Title: Bacteroides thetaiotaomicron BT_1293 (Alpha-glucan phosphorylase) [Q8A881]

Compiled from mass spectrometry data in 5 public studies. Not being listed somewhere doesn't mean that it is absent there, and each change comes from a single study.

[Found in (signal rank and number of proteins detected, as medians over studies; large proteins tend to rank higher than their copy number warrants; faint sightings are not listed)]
cultured cells (Bacteroides thetaiotaomicron with Agathobacter rectalis): rank 75 of 2000 (1 study)
cultured cells: rank 130 of 1900 (4 studies, 39 to 200)

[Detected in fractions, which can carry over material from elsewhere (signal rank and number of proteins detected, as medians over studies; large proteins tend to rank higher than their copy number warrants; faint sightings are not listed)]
cultured cells, membranes: rank 200 of 3200 (1 study)